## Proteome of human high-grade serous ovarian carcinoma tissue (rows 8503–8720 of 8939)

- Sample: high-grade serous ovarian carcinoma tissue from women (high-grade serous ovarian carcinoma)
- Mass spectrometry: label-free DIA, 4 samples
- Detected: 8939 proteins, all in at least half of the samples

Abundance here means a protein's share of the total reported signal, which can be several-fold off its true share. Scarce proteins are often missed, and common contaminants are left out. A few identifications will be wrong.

SLC46A1 (Proton-coupled folate transporter): 1.7 ppm; FAHD2B (Oxaloacetate tautomerase FAHD2B, mitochondrial): 1.7 ppm; DENND1C (DENN domain-containing protein 1C): 1.7 ppm; REM1 (GTP-binding protein REM 1): 1.7 ppm; GALNT10 (Polypeptide N-acetylgalactosaminyltransferase 10): 1.6 ppm; NDRG4 (Protein NDRG4): 1.6 ppm; OCC1 (Overexpressed in colon carcinoma 1 protein): 1.6 ppm; TCEAL8 (Transcription elongation factor A protein-like 8): 1.6 ppm.
TIMM17A (Mitochondrial import inner membrane translocase subunit Tim17-A): 1.6 ppm; BBS4 (BBSome complex member BBS4): 1.6 ppm; ANGPT2 (Angiopoietin-2): 1.6 ppm; ADCY9 (Adenylate cyclase type 9): 1.6 ppm; PHACTR2 (Phosphatase and actin regulator 2): 1.6 ppm; ZHX3 (Zinc fingers and homeoboxes protein 3): 1.6 ppm; TPSB2/TPSAB1 (Tryptase beta-2): 1.6 ppm; BMPR1A (Bone morphogenetic protein receptor type-1A): 1.6 ppm.
STXBP4 (Syntaxin-binding protein 4): 1.6 ppm; EBF1 (Transcription factor COE1): 1.6 ppm; PLAU (Urokinase-type plasminogen activator): 1.6 ppm; SENP5 (Sentrin-specific protease 5): 1.6 ppm; PROSER1 (Proline and serine-rich protein 1): 1.6 ppm; NGEF (Ephexin-1): 1.6 ppm; ARHGEF35 (Rho guanine nucleotide exchange factor 35): 1.6 ppm; SYBU (Syntabulin): 1.6 ppm.
CC2D2A (Coiled-coil and C2 domain-containing protein 2A): 1.6 ppm; HAPLN3 (Hyaluronan and proteoglycan link protein 3): 1.6 ppm; IQGAP3 (Ras GTPase-activating-like protein IQGAP3): 1.6 ppm; MON1A (Vacuolar fusion protein MON1 homolog A): 1.6 ppm; PYROXD1 (Pyridine nucleotide-disulfide oxidoreductase domain-containing protein 1): 1.6 ppm; ARHGAP39 (Rho GTPase-activating protein 39): 1.6 ppm; TNFAIP3 (Tumor necrosis factor alpha-induced protein 3): 1.6 ppm; DGKG (Diacylglycerol kinase gamma): 1.6 ppm.
SV2A (Synaptic vesicle glycoprotein 2A): 1.6 ppm; TXNDC11 (Thioredoxin domain-containing protein 11): 1.6 ppm; GSTM5 (Glutathione S-transferase Mu 5): 1.6 ppm; HAUS1 (HAUS augmin-like complex subunit 1): 1.6 ppm; YY1AP1 (YY1-associated protein 1): 1.6 ppm; RLF (Zinc finger protein Rlf): 1.5 ppm; TBC1D14 (TBC1 domain family member 14): 1.5 ppm; PTPRU (Receptor-type tyrosine-protein phosphatase U): 1.5 ppm.
PXDC1 (PX domain-containing protein 1): 1.5 ppm; PHF12 (PHD finger protein 12): 1.5 ppm; LOXL2 (Lysyl oxidase homolog 2): 1.5 ppm; PNMA8A (Paraneoplastic antigen-like protein 8A): 1.5 ppm; ST6GALNAC5 (Alpha-N-acetylgalactosaminide alpha-2,6-sialyltransferase 5): 1.5 ppm; MZB1 (Marginal zone B- and B1-cell-specific protein): 1.5 ppm; KALRN (Kalirin): 1.5 ppm; TADA2A (Transcriptional adapter 2-alpha): 1.5 ppm.
JAG1 (Protein jagged-1): 1.5 ppm; USP30 (Ubiquitin carboxyl-terminal hydrolase 30): 1.5 ppm; ACAN (Aggrecan core protein): 1.5 ppm; RGS3 (Regulator of G-protein signaling 3): 1.5 ppm; ORAI1 (Calcium release-activated calcium channel protein 1): 1.5 ppm; GASK1B (Golgi-associated kinase 1B): 1.5 ppm; GATA6 (Transcription factor GATA-6): 1.5 ppm; OBI1 (ORC ubiquitin ligase 1): 1.5 ppm.
SHANK2 (SH3 and multiple ankyrin repeat domains protein 2): 1.5 ppm; TGIF2 (Homeobox protein TGIF2): 1.5 ppm; AFMID (Kynurenine formamidase): 1.5 ppm; UPK1B (Uroplakin-1b): 1.5 ppm; BAZ2A (Bromodomain adjacent to zinc finger domain protein 2A): 1.5 ppm; SNTA1 (Alpha-1-syntrophin): 1.5 ppm; CHST6 (Carbohydrate sulfotransferase 6): 1.5 ppm; ARSK (Arylsulfatase K): 1.5 ppm.
PRSS50 (Probable threonine protease PRSS50): 1.5 ppm; ITPKC (Inositol-trisphosphate 3-kinase C): 1.5 ppm; UBALD2 (UBA-like domain-containing protein 2): 1.5 ppm; RAB30 (Ras-related protein Rab-30): 1.5 ppm; HOXB4 (Homeobox protein Hox-B4): 1.5 ppm; MTUS1 (Microtubule-associated tumor suppressor 1): 1.5 ppm; TSNARE1 (t-SNARE domain-containing protein 1): 1.5 ppm; GRAP2 (GRB2-related adapter protein 2): 1.5 ppm.
SENP6 (Sentrin-specific protease 6): 1.5 ppm; PWWP3A (PWWP domain-containing DNA repair factor 3A): 1.5 ppm; BICRA (BRD4-interacting chromatin-remodeling complex-associated protein): 1.5 ppm; PPP1R1A (Protein phosphatase 1 regulatory subunit 1A): 1.5 ppm; HEG1 (Protein HEG homolog 1): 1.4 ppm; PHLDA1 (Pleckstrin homology-like domain family A member 1): 1.4 ppm; IRF5 (Interferon regulatory factor 5): 1.4 ppm; TCF3 (Transcription factor E2-alpha): 1.4 ppm.
ACVRL1 (Activin receptor type-1-like): 1.4 ppm; BTBD17 (BTB/POZ domain-containing protein 17): 1.4 ppm; ZNF654 (Zinc finger protein 654): 1.4 ppm; NDN (Necdin): 1.4 ppm; RIN2 (Ras and Rab interactor 2): 1.4 ppm; SCAPER (S phase cyclin A-associated protein in the endoplasmic reticulum): 1.4 ppm; KSR1 (Kinase suppressor of Ras 1): 1.4 ppm; TEX30 (Testis-expressed protein 30): 1.4 ppm.
MLPH (Melanophilin): 1.4 ppm; SERPINE1 (Plasminogen activator inhibitor 1): 1.4 ppm; RHOQ (Rho-related GTP-binding protein RhoQ): 1.4 ppm; ADAMTS12 (A disintegrin and metalloproteinase with thrombospondin motifs 12): 1.4 ppm; CDH12 (Cadherin-12): 1.4 ppm; RNF11 (RING finger protein 11): 1.4 ppm; NOMO1 (BOS complex subunit NOMO1): 1.4 ppm; FAM171A2 (Protein FAM171A2): 1.4 ppm.
RAB3B (Ras-related protein Rab-3B): 1.4 ppm; DTNA (Dystrobrevin alpha): 1.4 ppm; WDFY2 (WD repeat and FYVE domain-containing protein 2): 1.4 ppm; ACVR2A (Activin receptor type-2A): 1.4 ppm; LRP6 (Low-density lipoprotein receptor-related protein 6): 1.4 ppm; HRC (Sarcoplasmic reticulum histidine-rich calcium-binding protein): 1.4 ppm; NTN1 (Netrin-1): 1.4 ppm; PAK3 (Serine/threonine-protein kinase PAK 3): 1.4 ppm.
MFHAS1 (Malignant fibrous histiocytoma-amplified sequence 1): 1.4 ppm; CPEB1 (Cytoplasmic polyadenylation element-binding protein 1): 1.4 ppm; KLHL4 (Kelch-like protein 4): 1.4 ppm; MSANTD2 (Myb/SANT-like DNA-binding domain-containing protein 2): 1.4 ppm; COL9A2 (Collagen alpha-2(IX) chain): 1.4 ppm; WWC3 (Protein WWC3): 1.3 ppm; IGKV1D-13/IGKV1-13 (Immunoglobulin kappa variable 1D-13): 1.3 ppm; TRAM1L1 (Translocating chain-associated membrane protein 1-like 1): 1.3 ppm.
TMEM231 (Transmembrane protein 231): 1.3 ppm; FRAS1 (Extracellular matrix organizing protein FRAS1): 1.3 ppm; NAALAD2 (N-acetylated-alpha-linked acidic dipeptidase 2): 1.3 ppm; RDH5 (Retinol dehydrogenase 5): 1.3 ppm; TRIM36 (E3 ubiquitin-protein ligase TRIM36): 1.3 ppm; SYTL4 (Synaptotagmin-like protein 4): 1.3 ppm; SUSD6 (Sushi domain-containing protein 6): 1.3 ppm; FAM83B (Protein FAM83B): 1.3 ppm.
KLHL7 (Kelch-like protein 7): 1.3 ppm; CDCA2 (Cell division cycle-associated protein 2): 1.3 ppm; PID1 (PTB-containing, cubilin and LRP1-interacting protein): 1.3 ppm; HACE1 (E3 ubiquitin-protein ligase HACE1): 1.3 ppm; CBLC (E3 ubiquitin-protein ligase CBL-C): 1.3 ppm; C1orf174 (UPF0688 protein C1orf174): 1.3 ppm; GNA12 (Guanine nucleotide-binding protein subunit alpha-12): 1.3 ppm; PLEKHM2 (Pleckstrin homology domain-containing family M member 2): 1.3 ppm.
CNNM2 (Metal transporter CNNM2): 1.3 ppm; SHCBP1 (SHC SH2 domain-binding protein 1): 1.3 ppm; TRAF5 (TNF receptor-associated factor 5): 1.3 ppm; ENPP2 (Autotaxin): 1.3 ppm; MCF2L (Guanine nucleotide exchange factor DBS): 1.3 ppm; PDGFC (Platelet-derived growth factor C): 1.3 ppm; SREBF2 (Sterol regulatory element-binding protein 2): 1.3 ppm; KLHL36 (Kelch-like protein 36): 1.3 ppm.
ABHD13 (Protein ABHD13): 1.3 ppm; ALKBH1 (Nucleic acid dioxygenase ALKBH1): 1.3 ppm; PRG2 (Bone marrow proteoglycan): 1.3 ppm; KANSL2 (KAT8 regulatory NSL complex subunit 2): 1.3 ppm; MARVELD3 (MARVEL domain-containing protein 3): 1.3 ppm; CCDC73 (Coiled-coil domain-containing protein 73): 1.3 ppm; AZI2 (5-azacytidine-induced protein 2): 1.2 ppm; CLCN2 (Chloride channel protein 2): 1.2 ppm.
B4GALT3 (Beta-1,4-galactosyltransferase 3): 1.2 ppm; FZD3 (Frizzled-3): 1.2 ppm; ZNF521 (Zinc finger protein 521): 1.2 ppm; TTC39A (Tetratricopeptide repeat protein 39A): 1.2 ppm; MAPDA (N6-Methyl-AMP deaminase): 1.2 ppm; DAPK1 (Death-associated protein kinase 1): 1.2 ppm; CLSPN (Claspin): 1.2 ppm; FUT3/FUT5 (3-galactosyl-N-acetylglucosaminide 4-alpha-L-fucosyltransferase FUT3): 1.2 ppm.
SEMA3B (Semaphorin-3B): 1.2 ppm; PNMA3 (Paraneoplastic antigen Ma3): 1.2 ppm; MARCO (Macrophage receptor MARCO): 1.2 ppm; BCAR3 (Breast cancer anti-estrogen resistance protein 3): 1.2 ppm; IGLV3-12 (Immunoglobulin lambda variable 3-12): 1.2 ppm; ZNF608 (Zinc finger protein 608): 1.2 ppm; FBLN7 (Fibulin-7): 1.2 ppm; PRKCZ (Protein kinase C zeta type): 1.2 ppm.
PDGFRL (Platelet-derived growth factor receptor-like protein): 1.2 ppm; CCL14 (C-C motif chemokine 14): 1.2 ppm; LIG4 (DNA ligase 4): 1.2 ppm; ITGB1BP1 (Integrin beta-1-binding protein 1): 1.2 ppm; FGD5 (FYVE, RhoGEF and PH domain-containing protein 5): 1.2 ppm; AK9 (Adenylate kinase 9): 1.2 ppm; ZDHHC8 (Palmitoyltransferase ZDHHC8): 1.2 ppm; SECISBP2 (Selenocysteine insertion sequence-binding protein 2): 1.2 ppm.
BACE2 (Beta-secretase 2): 1.2 ppm; IKBKE (Inhibitor of nuclear factor kappa-B kinase subunit epsilon): 1.2 ppm; KCTD21 (BTB/POZ domain-containing protein KCTD21): 1.2 ppm; PCSK6 (Proprotein convertase subtilisin/kexin type 6): 1.2 ppm; MT3 (Metallothionein-3): 1.2 ppm; ABCB9 (ABC-type oligopeptide transporter ABCB9): 1.2 ppm; DNAH7 (Dynein axonemal heavy chain 7): 1.2 ppm; PEG3 (Paternally-expressed gene 3 protein): 1.2 ppm.
AFAP1L1 (Actin filament-associated protein 1-like 1): 1.1 ppm; SMURF1 (E3 ubiquitin-protein ligase SMURF1): 1.1 ppm; CCDC102A (Coiled-coil domain-containing protein 102A): 1.1 ppm; CALB1 (Calbindin): 1.1 ppm; AREL1 (Apoptosis-resistant E3 ubiquitin protein ligase 1): 1.1 ppm; CLDN5 (Claudin-5): 1.1 ppm; PRDM2 (PR domain zinc finger protein 2): 1.1 ppm; POMT2 (Protein O-mannosyl-transferase 2): 1.1 ppm.
ZFYVE9 (Zinc finger FYVE domain-containing protein 9): 1.1 ppm; NBR1 (Next to BRCA1 gene 1 protein): 1.1 ppm; RBIS (Ribosomal biogenesis factor): 1.1 ppm; SIRT6 (NAD-dependent protein deacylase sirtuin-6): 1.1 ppm; CLSTN3 (Calsyntenin-3): 1.1 ppm; CCDC88B (Coiled-coil domain-containing protein 88B): 1.1 ppm; CERS4 (Ceramide synthase 4): 1.1 ppm; NBEA (Neurobeachin): 1.1 ppm.
USP1 (Ubiquitin carboxyl-terminal hydrolase 1): 1.1 ppm; RILPL2 (RILP-like protein 2): 1.1 ppm; TTC12 (Tetratricopeptide repeat protein 12): 1.1 ppm; PHETA1 (Sesquipedalian-1): 1.1 ppm; TRPM3 (Transient receptor potential cation channel subfamily M member 3): 1.1 ppm; SLC35E2B (Solute carrier family 35 member E2B): 1.1 ppm; CLMP (CXADR-like membrane protein): 1.1 ppm; JRK (Jerky protein homolog): 1.1 ppm.
EYA2 (Protein phosphatase EYA2): 1.1 ppm; CCNL2 (Cyclin-L2): 1.1 ppm; ZNF358 (Zinc finger protein 358): 1 ppm; ZNF385A (Zinc finger protein 385A): 1 ppm; LGR6 (Leucine-rich repeat-containing G-protein coupled receptor 6): 1 ppm; ADCY7 (Adenylate cyclase type 7): 1 ppm; UPK3BL1/UPK3BL2 (Uroplakin-3b-like protein 1): 1 ppm; IQSEC2 (IQ motif and SEC7 domain-containing protein 2): 1 ppm.
FMN1 (Formin-1): 1 ppm; TFDP2 (Transcription factor Dp-2): 1 ppm; KLHL26 (Kelch-like protein 26): 1 ppm; LEF1 (Lymphoid enhancer-binding factor 1): 1 ppm; RP9 (Retinitis pigmentosa 9 protein): 1 ppm; CD207 (C-type lectin domain family 4 member K): 1 ppm; RUNX1T1 (Protein CBFA2T1): 1 ppm; ANKRD35 (Ankyrin repeat domain-containing protein 35): 1 ppm.
NFATC3 (Nuclear factor of activated T-cells, cytoplasmic 3): 1 ppm; RAB42 (Ras-related protein Rab-42): 1 ppm.